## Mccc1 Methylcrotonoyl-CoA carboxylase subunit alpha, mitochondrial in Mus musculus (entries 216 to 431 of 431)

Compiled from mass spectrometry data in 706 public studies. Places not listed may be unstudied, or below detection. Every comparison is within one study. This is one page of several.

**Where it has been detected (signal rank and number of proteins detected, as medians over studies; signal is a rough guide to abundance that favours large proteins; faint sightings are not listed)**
preCFU-E bone marrow progenitors  #2200 of 4400 (1 study)
peritoneal macrophages  #2800 of 6800 (1 study)
gastruloids  #2400 of 5000 (1 study)
intestinal crypts  #2100 of 3800 (2 studies, 1900 to 2200)
dentate gyrus granule cell layer  #2100 of 3700 (1 study)
neural retina  #2700 of 6200 (2 studies, 2600 to 2800)
spinal cord neural stem cells  #2500 of 5400 (1 study)
head  #2600 of 5800 (1 study)
preMegE bone marrow progenitors  #2200 of 4200 (1 study)
bone marrow-derived macrophages  #2700 of 6200 (7 studies, 1700 to 3900)
naive CD8+ T cells  #2400 of 4700 (2 studies, 1900 to 2800)
CD8+ T cells  #2900 of 6800 (10 studies, middle half 2400 to 4000)
lymph node T cells  #2900 of 7000 (1 study)
lung adenocarcinoma cells  #2600 of 5500 (1 study)
hippocampal CA pyramidal cell layer  #2200 of 3800 (1 study)
embryonic stem cells  #2600 of 5300 (20 studies, middle half 2200 to 3300)
hematopoietic progenitor cells  #2900 of 6600 (1 study)
MutuDC cells  #2900 of 6400 (1 study)
osteoclasts  #2200 of 3500 (1 study)
cultured microglia  #3100 of 7000 (1 study)
tenocytes  #3000 of 6200 (1 study)
granulosa cells  #2100 of 3200 (1 study)
RAW264.7 cells  #2800 of 5300 (3 studies, 2000 to 3100)
embryo  #2800 of 5400 (2 studies, 2400 to 3300)
jejunum  #2900 of 5400 (3 studies, 1800 to 2900)
late 2-cell embryo  #2800 of 5200 (2 studies)
Pfa1 cells  #2500 of 4100 (1 study)
full-grown oocytes  #2600 of 4200 (1 study)
MEF cells  #2900 of 5100 (1 study)
neocortex  #2900 of 5100 (1 study)
pericytes  #2900 of 5000 (1 study)
small cell lung cancer cells  #3100 of 5700 (1 study)
mammary xenograft tumor (Homo sapiens with Mus musculus)  #3700 of 8100 (1 study)
oocytes  #2800 of 4700 (2 studies, 2200 to 3500)
bone marrow  #3200 of 6200 (3 studies, 1200 to 4400)
forepaw  #2400 of 3500 (1 study)
late 1-cell embryo  #3000 of 5200 (2 studies, 2900 to 3100)
skin fibroblasts  #3100 of 5400 (1 study)
pelvis  #3300 of 6100 (1 study)
Hoxb8 progenitor cells  #2900 of 4800 (1 study)
calvaria  #2900 of 4600 (1 study)
Th2 cells  #3600 of 7200 (2 studies, 3100 to 4100)
round spermatids  #3100 of 5200 (1 study)
BMA3.1A7 cells  #3200 of 5500 (1 study)
AML cells  #3300 of 5600 (1 study)
pluripotent stem cells  #3700 of 7000 (1 study)
forearm bone  #3500 of 6400 (1 study)
MII oocytes  #3200 of 5200 (2 studies, 3000 to 3400)
nucleus pulposus  #2900 of 4300 (1 study)
J774A.1 cells  #3400 of 5900 (1 study)
peritoneal exudate cells  #3100 of 4700 (1 study)
spinal cord macrophages  #4200 of 8400 (1 study)
femur  #3600 of 6200 (1 study)
pancreatic cancer cells  #3900 of 7100 (1 study)
mini-oocytes  #3600 of 6000 (1 study)
cytotoxic T cells  #3700 of 6300 (2 studies, 3200 to 4300)
bone marrow inflammatory monocytes  #3900 of 6700 (1 study)
bEnd.3 cells  #3500 of 5300 (2 studies, 3400 to 3600)
activated splenocytes  #3500 of 5000 (1 study)
NIH-3T3 cells  #4500 of 6800 (1 study)
hippocampal graft (Homo sapiens with Mus musculus)  #5300 of 7600 (1 study)

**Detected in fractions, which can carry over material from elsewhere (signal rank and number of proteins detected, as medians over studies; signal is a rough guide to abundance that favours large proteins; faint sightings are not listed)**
kidney, extracted fraction  #38 of 2300 (1 study)
kidney, mitochondria  #59 of 1100 (2 studies, 49 to 69)
kidney tubular epithelial cells, mitochondria  #78 of 1400 (1 study)
heart left ventricle, soluble fraction  #150 of 3800 (1 study)
heart, decellularized extracellular matrix  #120 of 2600 (1 study)
brown adipose tissue, mitochondria  #80 of 1100 (7 studies, 55 to 140)
liver, cytoplasm  #240 of 6600 (1 study)
M1 myeloid leukemia cells, cell surface  #120 of 800 (1 study)
liver, mitochondria  #170 of 1600 (9 studies, middle half 130 to 230)
heart, membranes  #270 of 3800 (2 studies, 230 to 300)
kidney, nuclear extract  #390 of 7200 (1 study)
liver, nuclear extract  #420 of 6500 (1 study)
heart, mitochondria  #160 of 890 (13 studies, middle half 130 to 230)
skeletal muscle, mitochondria  #160 of 800 (2 studies, 150 to 160)
induced regulatory T cells, cell surface  #270 of 2400 (1 study)
brown adipocytes, mitochondria  #360 of 3200 (1 study)
primary hepatocytes, insoluble fraction  #340 of 2200 (1 study)
brain, mitochondria  #430 of 2700 (2 studies, 360 to 500)
gastrocnemius muscle, soluble fraction  #640 of 4300 (1 study)
urinary bladder, integral membranes  #460 of 1800 (1 study)
skeletal muscle, cytosol  #430 of 1500 (1 study)
liver, membranes  #660 of 3500 (1 study)
prefrontal cortex, synaptic membranes  #660 of 3100 (1 study)
hippocampus, synaptic membranes  #700 of 2900 (1 study)
brain microvessels, microvascular fragments  #1200 of 9100 (1 study)
brain, membranes  #820 of 3900 (3 studies, 700 to 970)
lung, nuclear extract  #1100 of 7400 (1 study)
GT1-7 cells, mitochondria  #790 of 3400 (1 study)
GT1-7 cells, light organelle pellet  #830 of 3500 (1 study)
cerebellum, synaptic membranes  #770 of 3000 (1 study)
cerebral cortex, synaptoneurosomes  #1000 of 5500 (2 studies, 620 to 1500)
liver, extracellular matrix  #790 of 2800 (1 study)
mesothelial cells, membranes  #1200 of 6000 (1 study)
skeletal muscle, soluble fraction  #840 of 3100 (1 study)
gonadal white adipocytes, culture medium  #1400 of 6900 (1 study)
hippocampus, synaptosomes  #1400 of 6400 (2 studies)
bone marrow, membranes  #1700 of 8500 (1 study)
cerebral cortex, synaptosomes  #1500 of 6400 (2 studies, 1300 to 1700)
striatum, synaptosomes  #1900 of 7800 (1 study)

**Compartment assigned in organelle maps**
mitochondrion  cortical neurons, primary neurons, liver, E14TG2a cells

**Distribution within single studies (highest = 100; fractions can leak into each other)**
right ventricle 100, left ventricle 94, left atrium 43, right atrium 41
kidney 100, liver 55, brain 23
kidney 100, lung 6, spleen 1, thymus 1
tendon 100, muscle-tendon junction 46, skeletal muscle 42
kidney 100, liver 70, brain 28
heart 100, gonadal adipose tissue 90, kidney 89, subcutaneous white adipose tissue 78, down to bone marrow 7
paw skin 100, sciatic nerve 75, dorsal spinal cord 63, dorsal root ganglion 46
fractions of 4T1 cells: blebbisomes 100, 2800 g pellet 32, motile vesicles 20, large extracellular vesicles 13, down to small extracellular vesicles 1

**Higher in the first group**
secreted proteins in concentrated culture supernatant of mouse 9091 pancreatic cancer cells; trametinib plus nintedanib (7 days) vs untreated: 2.9x (n=3)
aorta segments of adult male Ldlr-/- mice; angiotensin II infusion vs saline: 2.4x (n=48)
mouse Ba/F3 cells expressing FLT3-ITD with the insertion in the juxtamembrane domain; quizartinib (24 h) vs untreated: 1.7x (n=4)
mouse Ba/F3 cells expressing FLT3-ITD with the insertion in the tyrosine kinase domain; quizartinib (24 h) vs untreated: 1.7x (n=4)
blastocysts from C57BL/6J female x PWK/PhJ male mice, cultured in vitro from 8-cell embryos vs full-grown oocytes of C57BL/6J female mice; blastocyst vs full-grown oocyte: 4.8x (n=2)
brain of C57BL/6J mice; 4 weeks vs 1 week of age: 2.1x (n=9)
cecum of adult female C57BL/6J mice; germ-free vs conventional microbiota: 1.6x (n=7)
mouse embryonic fibroblasts and early iPSC colonies during reprogramming with Yamanaka factors; CYLD-deficient vs wild-type, day 3 of reprogramming: 1.8x (n=3)
immortalized mouse embryonic fibroblasts; Lonp1 siRNA knockdown (48 h) vs non-targeting siRNA: 1.6x (n=3)
immortalized mouse embryonic fibroblasts; Lonp1 siRNA knockdown vs non-targeting siRNA, both in Clpp knockout cells: quantified only in CLPP KO + LONP1 KD (n=3)
mouse E14 embryonic stem cells; mTOR inhibitor (48 h) vs untreated: 1.8x (n=3)
gastrocnemius muscle of adult male mice; COX10 knockout vs wild type: 1.6x (n=3)
cultured mouse keratinocytes co-cultured with dermal fibroblasts; Foxn1 overexpression vs GFP control, both in normoxia: 1.5x
kidney of C57BL/6J mice; 4 weeks vs 1 week of age: 3.3x (n=10)
Slc33a1 knockout KPK mouse lung cancer cells; Slc33a1 knockout with empty vector vs Slc33a1 cDNA add-back: 1.4x (n=3)
liver tissue of adult male C57BL/6N mice on a high-fat diet; IMT vs vehicle, both on a high-fat diet: 1.6x (n=3)
liver of C57BL/6J mice; 4 weeks vs 1 week of age: 2.1x (n=10)
cytoplasmic fraction of livers from 3-month-old C57BL/6 mice; p62 T352A knock-in vs p62 wild type, both with hepatocyte Atg7 knockout: 1.8x
oocytes isolated from mouse ovaries; postnatal day 15 vs day 10: 1.6x (n=6)
primary hepatocytes isolated from liver of adult male C57BL/6NTac mice and 2D-cultured vs liver of adult male C57BL/6NTac mice; 24 h 2D culture of primary hepatocytes vs whole liver: 3.2x (n=8)
subcutaneous white adipose tissue of male C57BL/6J mice; cold (5 °C) vs thermoneutral (30 °C), 3 weeks: 1.9x (n=5)
testes of adult mice; Mov10l1 conditional knockout vs littermate control: 2.3x (n=5)

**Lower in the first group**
3T3-L1 adipocytes differentiated in culture; Lactobacillus reuteri lysate vs untreated, day 8 of differentiation: 3.1x (n=4)
B cells purified from lymph nodes of adult C57BL/6 mice; anti-CD40 + IL-4 (40 h) vs naive: 1.6x (n=3)
B cells purified from lymph nodes of adult C57BL/6 mice; anti-IgM (40 h) vs naive: 1.7x (n=3)
B cells purified from lymph nodes of adult C57BL/6 mice; anti-IgM + anti-CD40 (40 h) vs naive: 1.9x (n=3)
B cells purified from lymph nodes of adult C57BL/6 mice; anti-IgM + anti-CD40 + IL-4 (40 h) vs naive: 2x (n=3)
B cells purified from lymph nodes of adult C57BL/6 mice; anti-IgM + IL-4 (40 h) vs naive: 1.8x (n=3)
brown adipose tissue of adult mice; germline Ucp1 knockout vs wild type: 1.5x (n=8)
CD8+ T cells from wild-type mice; CD3/CD28 stimulation for 48 h vs not stimulated, Foxk1 knockout: 1.8x (n=4)
isolated colonic epithelial cells of mice; Citrobacter rodentium infection (14 days) vs uninfected, in epithelial Dhps-deleted mice: 1.8x (n=3)
EpCAM+ colonic epithelial cells sorted from distal colon of C57BL/6 mice; wild-type C. rodentium-attached cells (6 dpi) vs uninfected: 2.1x (n=3)
EpCAM+ colonic epithelial cells sorted from distal colon of C57BL/6 mice; CRM12 C. rodentium-attached cells (6 dpi) vs uninfected: 1.6x (n=3)
in vitro activated cytotoxic T lymphocytes from mouse, maintained in IL-2; Usp30 knockout vs wild type, both restimulated with anti-CD3 for 4.5 h: 2x (n=4)
in vitro activated cytotoxic T lymphocytes from mouse, maintained in IL-2; Usp30 knockout vs wild type, both restimulated with anti-CD3 for 4.5 h plus cycloheximide: 2.4x (n=4)
mouse embryonic fibroblasts and early iPSC colonies during reprogramming with Yamanaka factors; day 3 vs day 0 of reprogramming, wild-type: 2.5x (n=3)
immortalized mouse embryonic fibroblasts; Clpp knockout vs control, both with non-targeting siRNA: quantified only in control (n=3)
mouse embryonic stem cells (E14TG2a) differentiated towards epiblast-like cells; 48 h of epiblast-like cell induction vs untreated: 1.5x (n=4)
mouse embryonic stem cells (E14TG2a) differentiated towards epiblast-like cells; 72 h of epiblast-like cell induction vs untreated: 1.6x (n=4)
mouse E14Tg2a embryonic stem cells; 2iL to serum/LIF for 7 days vs 2iL: 1.6x (n=3)
epididymal visceral white adipose tissue of mice; 8 weeks high-fat diet vs 8 weeks regular chow: 9.3x (n=5)
epididymal visceral white adipose tissue of mice; 4 weeks high-fat diet then 4 weeks chow vs 8 weeks regular chow: 3.7x (n=5)
medium conditioned for 24 h by gonadal white adipose tissue adipocytes from high-fat-diet-fed mice; medium from Atg7 knockout adipocytes vs medium from wild type adipocytes, both on high-fat diet: 1.9x (n=4)
hearts of 26-day-old Bud23 fl/fl mice; Bud23 knockout (Mck-Cre) vs Cre-negative littermate control: 1.9x (n=3)
heart tissue of mice; heterozygous Chchd10 mutant knock-in vs wild type: 2.6x (n=4)
heart of young mice; cardiac-specific Cox10 knockout vs wild type: 1.3x (n=5)
Percoll-purified mitochondria from hearts of mice; Tfam knockout vs control: 1.6x (n=2)
Percoll-purified mitochondria from hearts of mice; Mterf4 knockout vs control: 1.8x (n=4)
Percoll-purified mitochondria from hearts of mice; Lrpprc knockout vs control: 1.8x (n=3)
hearts of mice; Rbm20-R636Q homozygous (DCM) vs wild type, both given PBS: 1.6x (n=4)
NP-40 soluble fraction of left ventricles of 14-17 week old mice; Rbm20 P635L knock-in vs wild type: 1.4x (n=6)
NP-40 soluble fraction of left ventricles of 14-17 week old mice; Rbm20 R636Q knock-in vs wild type: 1.6x (n=6)
immortalised bone marrow-derived macrophages (iBMDM) from mice, control sgRNA; LPS (12 h) vs untreated: 1.5x (n=4)
immortalized bone-marrow-derived macrophages from mice; Pam3CSK4 priming then transfected Kdo2-lipid A vs untreated: 4.1x (n=3)
inguinal white adipose tissue of adult male C57BL/6J mice; high-fat diet-induced obesity vs chow-fed control: 1.8x (n=5)
intestinal epithelial cells isolated from the colon of mice; wild-type Citrobacter rodentium infection vs uninfected: 1.4x (n=2)
kidney of adult mice; unilateral ureteral obstruction vs sham operation: 11x (n=5)
kidney of mice with hepatocyte-specific Uox deletion and control mice; liver-specific Uox knockout vs control: 1.7x (n=6)
mouse kidney medullary (KM) cells; ethanol vs untreated, in wild-type cells: quantified only in WT untreated (n=3)
mouse kidney medullary (KM) cells; ethanol vs untreated, in Bbs4 knockout cells: 21x (n=3)
mitochondria isolated from liver of adult C3H/HeJ mice; DEN-induced tumor vs nontumor tissue of DEN-treated mice: 1.7x (n=9)
liver of C57BL/6N-background mice; Apc/Smad4 intestinal cancer cachexia vs wild-type littermates, males: 1.4x (n=2)
liver of BALB/c nude mice; SEKI melanoma xenograft cachexia vs tumour-free controls, females: 1.4x (n=2)
liver of male C57BL/6 mice; CCl4 vs olive oil control: 1.3x (n=3)
liver of adult C57BL/6 mice; NRF1 knockout vs control: 1.8x (n=12)
livers of adult female mice after 24 h fasting; hepatocyte Tsc1 knockout with RagA GTP vs wild type: 1.4x (n=4)
liver of mice; advanced NASH (fibrotic) vs normal: 1.5x (n=8)
cytoplasmic fraction of livers from 3-month-old C57BL/6 mice; hepatocyte-specific Atg7 knockout vs control: 1.7x
cytoplasmic fraction of livers from 3-month-old C57BL/6 mice; hepatocyte Atg7 knockout with p62 S351A vs control: 1.5x
lung of adult C57BL/6J mice; bleomycin (21 days) vs PBS, in wild type: 1.3x (n=3)
matrix vesicles isolated from extracellular matrix of MC3T3-E1 mouse osteoblast cultures; day 21 vs day 7 of osteogenic differentiation: 2.3x (n=3)
mouse MH22a hepatoma cells; tirapazamine-resistant subline (kept in 5 µM tirapazamine) vs parental line: 1.4x (n=3)
oocyte-like cells (mini-oocytes) induced in culture from mouse embryonic stem cells vs fully grown oocytes collected from ovaries of mice; 4F mini-oocytes (day 21) vs in vivo fully grown oocytes: 1.8x (n=3)
oocyte-like cells (mini-oocytes) induced in culture from mouse embryonic stem cells vs fully grown oocytes collected from ovaries of mice; 8F mini-oocytes (day 21) vs in vivo fully grown oocytes: 2.1x (n=3)
oocytes isolated from mouse ovaries; postnatal day 10 vs day 5: 1.7x (n=6)
mouse RAW264.7 macrophage cells; heat stress vs control: 1.5x (n=3)
right ventricle of mice; Pkp2 conditional knockout vs control: 1.5x (n=5)
visceral white adipose tissue of adult male C57BL/6 mice; high-fat diet vs control diet: 1.5x (n=6)
visceral white adipose tissue of adult male C57BL/6 mice; high-fat diet in low responders vs control diet: 1.5x (n=6)

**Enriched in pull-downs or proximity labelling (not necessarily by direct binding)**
APEX2 proximity-labelling streptavidin pull-downs from mouse C2C12 myoblasts; Twinkle-K320E-APEX2 vs empty vector: 2.9x (n=3)
streptavidin pull-downs of BirA*-fusion proximity labeling in mouse embryonic fibroblasts (MEFs); BirA*-Roquin-1 pull-down vs BirA* alone: 7.1x (n=4)
anti-MCCA immunoprecipitates from heart lysates of mice; MCCA antibody IP vs IgG IP, mitolnc-deficient mice: 280x (n=3)
streptavidin pull-downs from biotin-labelled mouse IMCD3 cells; cilia-targeted BioID2 vs BioID2 alone, both wild type: 3x (n=6, technical repeats)
antibody-guided proximity-labeling pull-downs from mouse RAW264.7 macrophage cells; SSBP1 antibody vs PABPC1 antibody: 4.7x (n=3)
anti-DDX41 or IgG immunoprecipitates from mouse retina; anti-DDX41 pull-down from wild-type vs IgG control pull-down: 4.3x (n=4)

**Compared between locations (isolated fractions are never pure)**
extracellular vesicles from mouse 4T1 breast cancer cells; MoVes vs small EVs: 30x higher (n=3)
Mus musculus; abscess interface vs cortex, 10 days post infection: quantified only in Cortex 10 dpi (n=2)
Mus musculus; isolated brain endothelial cells vs full brain tissue: 1.6x higher (n=4)
FACS-sorted cells from mouse embryonic stem cell-derived gastruloids; RFP-positive vs reporter-negative cells: 1.6x higher (n=3)
Mus musculus mitochondria; heart vs skeletal muscle mitochondria, fed: 2.1x higher (n=5)
Mus musculus mitochondria; kidney vs liver: 1.9x higher (n=5)
Mus musculus; kidney vs brain: 4.4x higher (n=2)
Mus musculus; kidney vs brain: 3.5x higher (n=2)
Mus musculus; abscess vs cortex, 4 days post infection: 3.8x lower (n=3)
heart tissue of mice; left atrium vs left ventricle: 2.2x lower (n=3)
Mus musculus; liver vs brain: 2.5x higher (n=2)
Mus musculus; liver vs brain: 2.4x higher (n=2)
Mus musculus; lung vs kidney: 17x lower (n=3)
Mus musculus nuclear extract; lung vs liver, ZT7: 3.4x lower (n=3)
Mus musculus nuclear extract; lung vs liver, ZT10: 4.9x lower (n=3)
Mus musculus; pDC vs cDC1: 1.8x higher (n=4)
heart tissue of mice; right atrium vs right ventricle: 2.4x lower (n=3)
myosin-heavy-chain-immunolabeled, laser-microdissected skeletal muscle fibers from soleus and tibialis anterior of wild-type mice; type IIx vs type IIb fibers: 3x higher (n=13)
Mus musculus T-cell blasts; TIS vs parental cell lysate: 2.9x higher (n=3)
soleus muscle of mice, dissected into parts; tendon vs central muscle: 2.3x higher (n=4)
soleus muscle of mice, dissected into parts; tendon vs muscle-tendon junction: 2x higher (n=4)
Mus musculus; thymus vs spleen: 2.6x lower (n=3)